Title: Dxo – Decapping and exoribonuclease protein in Rattus norvegicus

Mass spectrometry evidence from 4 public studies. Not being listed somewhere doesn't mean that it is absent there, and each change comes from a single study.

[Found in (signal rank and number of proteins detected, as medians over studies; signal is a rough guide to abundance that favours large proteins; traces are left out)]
PC12 cells | #2300 of 3900 (1 study)
Sertoli cells | #2800 of 4400 (1 study)
testis | #3200 of 5600 (1 study)
INS-1E cells | #5600 of 10000 (1 study)

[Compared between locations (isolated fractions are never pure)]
Rattus norvegicus INS-1E cells; membrane fraction vs total lysate: 5.2-fold lower (n=3)